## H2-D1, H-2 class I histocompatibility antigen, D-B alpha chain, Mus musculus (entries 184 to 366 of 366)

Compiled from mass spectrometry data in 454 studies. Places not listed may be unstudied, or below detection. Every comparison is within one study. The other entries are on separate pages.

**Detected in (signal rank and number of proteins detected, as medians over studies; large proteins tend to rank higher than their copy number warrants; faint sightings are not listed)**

• hypothalamus  rank 4200 of 6700 (2 studies, 3900 to 4400)
• mIMCD3 cells  rank 3800 of 5500 (1 study)
• hippocampal graft (Homo sapiens with Mus musculus)  rank 4800 of 7600 (1 study)
• neural progenitor cells  rank 4400 of 6300 (1 study)
• striatum  rank 5500 of 8800 (1 study)
• anterior presomitic mesoderm  rank 5200 of 7800 (1 study)
• posterior presomitic mesoderm  rank 5200 of 7400 (1 study)
• thalamus  rank 6000 of 8800 (1 study)

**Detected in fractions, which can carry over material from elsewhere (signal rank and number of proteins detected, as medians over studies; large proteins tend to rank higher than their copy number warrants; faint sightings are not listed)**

• induced regulatory T cells, cell surface  rank 8 of 2400 (1 study)
• T-cell blasts, T-cell immunological synaptosomes  rank 36 of 3300 (1 study)
• GT1-7 cells, light organelle pellet  rank 56 of 3500 (1 study)
• bone marrow, membranes  rank 110 of 8500 (1 study)
• cytotoxic T cells, extracellular vesicles  rank 46 of 1100 (2 studies, 14 to 79)
• MH-S cells, extracellular vesicles  rank 99 of 4300 (1 study)
• E0771 LM2 cells, plasma membrane  rank 91 of 3300 (1 study)
• T cells, extracellular vesicles  rank 40 of 620 (1 study)
• M1 myeloid leukemia cells, cell surface  rank 46 of 800 (1 study)
• pancreatic cancer cells, culture medium  rank 120 of 2800 (1 study)
• T-cell blasts, exosomes  rank 130 of 3100 (1 study)
• spleen macrophages, culture medium  rank 40 of 280 (1 study)
• GT1-7 cells, mitochondria  rank 140 of 3400 (1 study)
• adipocytes, extracellular vesicles  rank 110 of 1800 (1 study)
• RAW264.7 cells, phagosomes  rank 150 of 2800 (1 study)
• gonadal white adipocytes, culture medium  rank 240 of 6900 (1 study)
• K7M2 cells, extracellular vesicles  rank 78 of 700 (1 study)
• bone marrow-derived dendritic cells, phagosomes  rank 140 of 2300 (1 study)
• RAW264.7 cells, exosomes  rank 89 of 790 (1 study)
• cytotoxic T cells, culture medium  rank 110 of 1000 (1 study)
• primary hepatocytes, culture medium  rank 180 of 2900 (1 study)
• 9091 pancreatic cancer cells, culture medium  rank 190 of 2700 (1 study)
• dermal microvascular endothelial cells, extracellular vesicles  rank 230 of 3300 (1 study)
• cultured cancer cell lines, extracellular vesicles  rank 150 of 1400 (1 study)
• lung, extracellular vesicles  rank 220 of 2600 (1 study)
• spleen, integral membranes  rank 210 of 2200 (1 study)
• RAW264.7 osteoclast-like cells, extracellular vesicles  rank 110 of 610 (1 study)
• MC38 cells, culture medium  rank 200 of 1800 (1 study)
• lung, nuclear extract  rank 420 of 7400 (1 study)
• 8661 pancreatic cancer cells, culture medium  rank 260 of 2600 (1 study)
• B16-F1R2 cells, extracellular vesicles  rank 220 of 1500 (1 study)
• Renca cells, extracellular vesicles  rank 180 of 840 (1 study)
• 4T1 cells, extracellular vesicles  rank 210 of 1100 (1 study)
• J774 macrophages, light membranes  rank 390 of 3100 (1 study)
• RAW264.7 cells, culture medium  rank 190 of 680 (1 study)
• intestine, integral membranes  rank 320 of 1900 (1 study)
• placenta, extracellular vesicles  rank 260 of 1200 (1 study)
• lung, integral membranes  rank 370 of 2200 (1 study)
• small intestinal epithelial cells, membranes  rank 770 of 6400 (1 study)
• liver, mitochondria  rank 540 of 2700 (1 study)
• hepatocytes, culture medium  rank 360 of 1200 (1 study)
• liver, cytoplasm  rank 920 of 6600 (1 study)
• bone marrow, cytoplasm  rank 1000 of 7300 (1 study)
• liver, nuclear extract  rank 1100 of 6500 (1 study)
• heart, membranes  rank 860 of 3800 (2 studies, 650 to 1100)
• bone marrow neutrophils, neutrophil extracellular traps  rank 990 of 4600 (1 study)
• bone marrow neutrophils, neutrophil extracellular traps (Mus musculus with SFTS virus)  rank 990 of 4200 (1 study)
• primary myoblasts, cytoplasm  rank 960 of 3800 (1 study)
• brown adipose tissue, mitochondria  rank 1100 of 4300 (1 study)
• liver, membranes  rank 1000 of 3500 (1 study)
• C2C12 cells, cytoplasm  rank 1400 of 6900 (1 study)
• kidney, nuclear extract  rank 1800 of 7200 (1 study)

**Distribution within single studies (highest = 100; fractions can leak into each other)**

• intestinal villus 100, intestinal crypt (Paneth cell-enriched) 45, intestinal smooth muscle 33
• tendon 100, muscle-tendon junction 23, skeletal muscle 19
• cultured microglia 100, BV-2 cells 25, microglia 8
• cerebellum 100, cerebral cortex 54, hippocampus 45
• sciatic nerve 100, dorsal root ganglion 98, paw skin 54, dorsal spinal cord 33
• fractions of 4T1 cells: motile vesicles 100, small extracellular vesicles 39, 2800 g pellet 31, large extracellular vesicles 26, down to blebbisomes 26

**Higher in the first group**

• low-quality vs standard-quality feeder layer, medium at 6 h, in conditioned medium of lethally irradiated mouse 3T3-J2 fibroblast feeder cells: 1.8-fold (n=3)
• Myc knockout vs control, in splenic follicular B cells from mice, sorted and activated in culture with anti-IgM and IL-4 for 24 h: 1.5-fold (n=3)
• obese vs lean mice, ultracentrifugation-isolated AdEVs, in adipocyte-derived extracellular vesicles from epididymal white adipose tissue of male C57BL/6J mice, isolated by ultracentrifugation: 1.8-fold (n=4)
• high-fat diet vs normal chow diet, in aorta arch of adult male Ldlr-/- mice: 2.3-fold (n=5)
• high-fat diet vs regular chow diet, 6 months, in aorta of Ldlr-deficient mice: 3.9-fold (n=4)
• MYCi361 vs untreated, both activated, in primary B cells from mouse lymph nodes: 1.5-fold (n=3)
• LPS and IL-4 (24 h) vs naive, in CD19+ B cells sorted from lymph nodes of adult C57BL/6 mice: 1.8-fold (n=3)
• anti-CD40 + IL-4 (40 h) vs naive, in B cells purified from lymph nodes of adult C57BL/6 mice: 1.7-fold (n=3)
• anti-IgM + anti-CD40 (40 h) vs naive, in B cells purified from lymph nodes of adult C57BL/6 mice: 1.5-fold (n=3)
• voluntary wheel running vs sedentary, female mice at ZT4, in biceps femoris muscle of young mice: 1.8-fold (n=3)
• malaria-associated ARDS at 7 days post-infection vs uninfected control, in serum of adult male DBA/2 mice: quantified only in ARDS 7 dpi (n=4)
• malaria-associated ARDS at 9 days post-infection vs uninfected control, in serum of adult male DBA/2 mice: quantified only in ARDS 9 dpi (n=4)
• malaria-associated ARDS at 7 days post-infection vs uninfected control, in TCA/acetone-precipitated serum of adult male DBA/2 mice: 8.5-fold (n=4)
• malaria-associated ARDS at 9 days post-infection vs uninfected control, in TCA/acetone-precipitated serum of adult male DBA/2 mice: 6.8-fold (n=4)
• LPS (24 h) vs untreated, wild type, in bone marrow-derived macrophages from mice: 1.8-fold (n=3)
• LPS (48 h) vs untreated, wild type, in bone marrow-derived macrophages from mice: 1.7-fold (n=3)
• LPS (10 ng/ml, 24 h) vs untreated, in bone marrow-derived macrophages differentiated in vitro with M-CSF from C57BL/6J mice: 1.7-fold (n=4)
• Pex2 knockout vs control, in brainstem of 10-day-old mice: 1.6-fold (n=5)
• T-cadherin siRNA vs control siRNA, in C2C12 mouse myotubes: 1.5-fold (n=4)
• interferon gamma vs untreated, in cultured Kras-driven mouse cancer cells (PMXS vector control line): 2.4-fold (n=3)
• DSS colitis day 10 vs healthy, in decellularized extracellular matrix of colon from mice: 1.7-fold (n=5)
• wild-type C. rodentium-attached cells (6 dpi) vs uninfected, in EpCAM+ colonic epithelial cells sorted from distal colon of C57BL/6 mice: 2.1-fold (n=3)
• CRM12 C. rodentium-attached cells (6 dpi) vs uninfected, in EpCAM+ colonic epithelial cells sorted from distal colon of C57BL/6 mice: 1.6-fold (n=3)
• lysolecithin lesion at 7 dpi vs no injection, in corpus callosum of mice: quantified only in 7 dpi (n=4)
• lysolecithin lesion at 14 dpi vs no injection, in corpus callosum of mice: quantified only in 14 dpi (n=5)
• treated vs untreated, in distal colon of mice: 2.2-fold (n=8)
• Becn1 knockout vs wild type, E16.5, in sorted Lin-Sca1+c-Kit+ hematopoietic stem and progenitor cells from E16.5 fetal liver of mice: 14-fold (n=3)
• RDEB vs wild type, 3-4 weeks old, in forepaws of mice: 3.9-fold (n=3)
• RDEB vs wild type, 10 weeks old, in forepaws of mice: 6.5-fold (n=3)
• LPS (24 h) vs untreated, in wild type cells, in immortalized adult-derived mouse microglial (IMG) cells: 2-fold (n=3)
• wild-type Citrobacter rodentium infection vs uninfected, in intestinal epithelial cells isolated from the colon of mice: 2.9-fold (n=2)
• infection with Citrobacter rodentium lacking Map and EspF vs uninfected, in intestinal epithelial cells isolated from the colon of mice: 2.3-fold (n=2)
• Mycobacterium tuberculosis infection (MOI 5, 24 h) vs uninfected, in J774.2 mouse macrophage cells: 1.6-fold (n=3)
• unilateral ureteral obstruction vs sham operation, in kidney of adult mice: 4.9-fold (n=5)
• sepsis-associated acute kidney injury vs sepsis without kidney injury, both 24 h after LPS, in kidney of adult male C57BL/6 mice: 1.8-fold (n=6)
• liver-specific Uox knockout vs control, in kidney of mice with hepatocyte-specific Uox deletion and control mice: 2.4-fold (n=6)
• AML1-ETO-driven vs MLL-AF9-driven leukemia, in leukemia stem cell-enriched GFP+Kit+ bone marrow cells from mice transplanted with LSK cells transduced with an oncogene: 1.9-fold (n=4)
• hepatocyte-specific HyD-LIR-Venus expression (Alb-Cre) vs HyD-LIR flox/flox control without Cre, in livers of 5-week-old HyD-LIR flox/flox mice: 7-fold
• HPRT1 DsiRNA lipid nanoparticles vs no lipid nanoparticles, wild type, in liver of mice: 2.8-fold (n=3)
• HPRT1 DsiRNA lipid nanoparticles vs no lipid nanoparticles, LDLR knockout, in liver of mice: 2.3-fold (n=3)
• high-fat diet vs normal chow diet, in liver of adult male C57BL/6J mice: 1.7-fold (n=2)
• advanced NASH (fibrotic) vs normal, in liver of mice: 1.5-fold (n=8)
• high-fat diet vs regular chow diet, 3 months, in liver of Ldlr-deficient mice: 1.9-fold (n=6)
• high-fat diet vs regular chow diet, 6 months, in liver of Ldlr-deficient mice: 1.7-fold (n=6)
• hepatocyte-specific Atg7 knockout vs control, in cytoplasmic fraction of livers from 3-month-old C57BL/6 mice: 2.5-fold
• hepatocyte Atg7 knockout with p62 T352A vs control, in cytoplasmic fraction of livers from 3-month-old C57BL/6 mice: 2.5-fold
• HCC recurrence vs no recurrence, in distant normal liver tissue of mice with hepatocellular carcinoma: 1.5-fold (n=7)
• LPS vs saline control, in lung of adult male C57BL/6 mice: 1.7-fold (n=3)
• LPS plus insulin vs saline control, in lung of adult male C57BL/6 mice: 1.8-fold (n=3)
• 450 mOsm/l medium vs 350 mOsm/l control, both at 37 °C, in quiescent primary lung fibroblasts from mice, grown to confluence in culture: 1.4-fold (n=2)
• Neisseria OMVs (50 µg/mL, 24 h) vs PBS, in mouse macrophages in culture: 1.9-fold (n=3)
• Ba-EVs (periodontitis model) vs control EVs, in extracellular vesicles from mouse macrophage cultures: 2.6-fold (n=3)
• LPS (100 ng/ml, 24 h) vs untrained, in macrophages differentiated in culture from mouse Hoxb8 progenitors with M-CSF: 3.9-fold (n=4)
• poly(I:C) (10 µg/ml, 24 h) vs untrained, in macrophages differentiated in culture from mouse Hoxb8 progenitors with M-CSF: 4.7-fold (n=4)
• IL-4 vs untreated, in cultured primary mouse mast cells: 1.5-fold (n=4)
• IgE and IL-4 vs untreated, in cultured primary mouse mast cells: 1.6-fold (n=4)
• IL-4 and IL-33 vs untreated, in cultured primary mouse mast cells: 1.6-fold (n=4)
• osmotic stress (sucrose 450 mosm/L, 24 h) vs control medium, both mock transfected, in mouse embryonic fibroblast (MEF) cells: 3-fold (n=5)
• osmotic stress (sucrose 450 mosm/L, 24 h) vs control medium, both Bpgm knockdown, in mouse embryonic fibroblast (MEF) cells: 2.5-fold (n=5)
• tirapazamine-resistant subline (kept in 5 µM tirapazamine) vs parental line, in mouse MH22a hepatoma cells: 1.4-fold (n=3)
• APP NL-G-F knock-in vs wild type, 12 months old, in CD11b-positive microglia isolated from cerebrum of mice: 2.3-fold (n=3)
• human P301L tau AAV vs control AAV, without prior alcohol, in FACS-sorted microglia from brains of adult C57BL/6 mice: 2.3-fold (n=15)
• 8F mini-oocytes (day 21) vs in vivo fully grown oocytes, in oocyte-like cells (mini-oocytes) induced in culture from mouse embryonic stem cells vs fully grown oocytes collected from ovaries of mice: 5-fold (n=3)
• old vs young, in FACS-sorted muscle stem cells (satellite cells) from hindlimb muscle of mice: 1.9-fold (n=8)
• CpG vs mock, in MutuDC dendritic cell line from mouse: 1.6-fold (n=3)
• bafilomycin A1 vs mock, in MutuDC dendritic cell line from mouse: 2.9-fold (n=3)
• rd10 (vehicle-treated) vs normal C57BL/6J, in neural retina of mice at postnatal day 18: 6.9-fold (n=4)
• treated vs untreated, in proximal colon of mice: 1.9-fold (n=8)
• DMXAA (4 h) vs DMSO, in serum-free conditioned medium of mouse RAW264.7 macrophage cells: 2.8-fold (n=3)
• single LPS stimulation (6 h) vs untreated, in serum-free culture medium (secretome) of mouse RAW264.7 macrophages: 2.3-fold (n=4)
• IFN-γ activation vs resting, in phagosomes isolated from RAW264.7 mouse macrophages: 3.8-fold (n=3)
• Mycobacterium abscessus infection vs uninfected, in microvesicles isolated from culture medium of mouse RAW 264.7 macrophages: 1.6-fold (n=3)
• 14-week-old vs 4-week-old females, in sciatic nerve of C57BL/6J mice: 2-fold (n=3)
• skin incision vs sham, in skin of mice: 2.5-fold (n=3)
• human aromatase overexpression (AROM+) vs wild type, in testis of 11-month-old male mice: 6.2-fold (n=3)
• Mov10l1 conditional knockout vs littermate control, in testes of adult mice: 1.5-fold (n=5)

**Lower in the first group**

• trametinib plus nintedanib (3 days) vs untreated, in secreted proteins in concentrated culture supernatant of mouse 9091 pancreatic cancer cells: 4.8-fold (n=3)
• trametinib plus nintedanib (7 days) vs untreated, in secreted proteins in concentrated culture supernatant of mouse 9091 pancreatic cancer cells: 6-fold (n=3)
• mTOR inhibitor (2 days) vs normal E4.5, in single pre-implantation mouse embryos: 3.1-fold (n=5)
• medium from Atg7 knockout adipocytes vs medium from wild type adipocytes, both on high-fat diet, in medium conditioned for 24 h by gonadal white adipose tissue adipocytes from high-fat-diet-fed mice: 3.3-fold (n=4)
• Kdm5b knockout pool vs wild type, both with LPS for 24 h, in immortalized adult-derived mouse microglial (IMG) cells: 2.1-fold (n=3)
• LPS (24 h) vs untreated, in immortalized mouse macrophages (wild type): 1.5-fold (n=3)
• Bothrops jararaca venom (3 h) vs saline, in lung of mice: 2.6-fold (n=6)
• MARCH1 overexpression vs control vector, in cell-surface proteins captured from mouse M1 myeloid leukemia cells: 1.5-fold (n=5)
• BB94 vs DMSO, in conditioned medium of cultured pancreatic cancer cells derived from KPCP mouse tumors: 15-fold (n=3)
• repeated LPS stimulation (LPS-tolerant) vs single LPS stimulation, in serum-free culture medium (secretome) of mouse RAW264.7 macrophages: 2.4-fold (n=4)
• cold (5 °C) vs thermoneutral (30 °C), 3 weeks, in subcutaneous white adipose tissue of male C57BL/6J mice: 1.5-fold (n=5)

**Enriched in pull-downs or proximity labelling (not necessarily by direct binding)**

• FZD4-BioID pull-down vs GFP-BioID pull-down, in streptavidin pull-downs of V5-FZD4-BioID from mouse bEnd.3 brain endothelial cells vs streptavidin pull-downs of GFP-BioID from mouse bEnd.3 brain endothelial cells: 4.2-fold (n=2)
• CD5-OST pull-down vs wild-type control pull-down, not stimulated, in Strep-Tactin pull-downs from short-term expanded primary CD4+ T cells of mice: 2.2-fold (n=3)
• CD2-OST pull-down vs untagged wild-type control, non-stimulated, in Strep-Tactin pull-downs from primary CD4+ T cells of mice: 2.4-fold (n=3)
• TBK1 pull-down vs GFP alone, in affinity pull-downs from cultured mouse cells: 4-fold (n=8)
• TUBA4A pull-down vs GFP alone, in affinity pull-downs from cultured mouse cells: 51-fold (n=8)
• biotin added vs no biotin, after yeast cell uptake, in streptavidin pull-downs from mouse MuTuDC dendritic cells expressing TurboID-IRAP: 2.7-fold (n=4)

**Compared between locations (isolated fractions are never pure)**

• MoVes vs small EVs, in extracellular vesicles from mouse 4T1 breast cancer cells: 2.9-fold higher (n=3)
• MoVes vs large EVs, in extracellular vesicles from mouse 4T1 breast cancer cells: 3.3-fold higher (n=3)
• GFP-positive interneurons vs GFP-negative cells, both from sham mice, in Mus musculus: 2.9-fold lower (n=6)
• GFP-positive interneurons vs GFP-negative cells, both sham, in Mus musculus: 2.3-fold lower (n=6)
• dorsal spinal cord vs dorsal root ganglia, in Mus musculus: 3-fold lower (n=6)
• crypt region (Paneth cell-enriched) vs villi, in laser-capture microdissected regions of mouse small intestine: 2.2-fold lower (n=3)
• kidney vs liver, ZT4, in Mus musculus nuclear extract: 1.8-fold lower (n=3)
• kidney vs liver, ZT10, in Mus musculus nuclear extract: 3.3-fold lower (n=3)
• lung vs liver, ZT7, in Mus musculus nuclear extract: 4.9-fold higher (n=3)
• lung vs liver, ZT10, in Mus musculus nuclear extract: 3.1-fold higher (n=3)
• TIS vs parental cell lysate, in Mus musculus T-cell blasts: 20-fold higher (n=3)
• exosomes vs parental cell lysate, in Mus musculus T-cell blasts: 7.2-fold higher (n=3)
• TIS vs parental cell lysate, in Mus musculus T-cell blasts: 11-fold higher (n=3)
• exosomes vs parental cell lysate, in Mus musculus T-cell blasts: 12-fold higher (n=3)
• tendon vs central muscle, in soleus muscle of mice, dissected into parts: 5.3-fold higher (n=4)
• tendon vs muscle-tendon junction, in soleus muscle of mice, dissected into parts: 3.9-fold higher (n=4)

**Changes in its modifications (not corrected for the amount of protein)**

• S350 phosphorylation (P14426): JAK2 V617F vs wild-type JAK2, both untreated, in mouse Ba/F3 pro-B cells expressing JAK2: 3.4-fold higher (n=4)
• S350 phosphorylation (P14426): MEK inhibitor vs DMSO, in mouse Ba/F3 pro-B cells expressing JAK2 V617F: quantified only in MEK inhibitor (n=4)
• S353 phosphorylation (P14426): JAK2 V617F vs wild-type JAK2, both untreated, in mouse Ba/F3 pro-B cells expressing JAK2: 2-fold higher (n=4)
• S353 phosphorylation (P01899): BVD-523 vs no inhibitor, wild-type Erk1, day 3, in mouse NIH3T3 cell clones stably expressing human Erk1: 3.1-fold lower (n=3)
• S356 phosphorylation (P14426): JAK2 V617F vs wild-type JAK2, both untreated, in mouse Ba/F3 pro-B cells expressing JAK2: 1.8-fold higher (n=4)
• S356 phosphorylation (P14426): MEK inhibitor vs DMSO, in mouse Ba/F3 pro-B cells expressing JAK2 V617F: 1.7-fold higher (n=4)
• S359 phosphorylation (P01900): Fgfr2 lacking exon 18 vs full-length Fgfr2, in mouse NMuMG mammary epithelial cells stably expressing the indicated construct: quantified only in Fgfr2-FL (n=4)
• Y344 phosphotyrosine (P01899): Fgfr2 lacking exon 18 vs full-length Fgfr2, in mouse NMuMG mammary epithelial cells stably expressing the indicated construct: 1.8-fold lower (n=3)